ATP2B3 (Calcium-transporting ATPase) in Felis catus

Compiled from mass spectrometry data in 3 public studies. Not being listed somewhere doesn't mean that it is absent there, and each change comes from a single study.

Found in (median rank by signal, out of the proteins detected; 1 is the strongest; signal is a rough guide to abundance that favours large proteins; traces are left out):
• connective tissue | no. 930 of 1800 (1 study)
• brain | no. 830 of 1300 (1 study)
• renal medulla | no. 1200 of 2400 (1 study)
• renal cortex | no. 1500 of 2600 (1 study)